# Chlamydomonas reinhardtii PFK1 – Phosphofructokinase___(1 of 3) K00850 - 6-phosphofructokinase 1 (pfkA, PFK) [CHLRE_06g262900v5]

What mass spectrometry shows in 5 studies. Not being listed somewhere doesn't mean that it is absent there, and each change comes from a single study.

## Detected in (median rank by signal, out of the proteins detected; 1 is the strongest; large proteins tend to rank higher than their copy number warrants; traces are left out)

- cultured cells — #1200 of 2800 (5 studies, 690 to 2100)

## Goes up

- Chlamydomonas reinhardtii cells grown photoautotrophically in TP medium (strains CC-124, CC-125 and CC-4375 IFT46::YFP) | high light for 24 h vs normal light | 2.5-fold (n=12)

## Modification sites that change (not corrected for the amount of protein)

- S81 phosphorylation (CHLRE_06g262900v5): Chlamydomonas reinhardtii cells grown photoautotrophically in TP medium (strains CC-124, CC-125 and CC-4375 IFT46::YFP) | high light for 24 h vs normal light | 1.6-fold lower (n=12)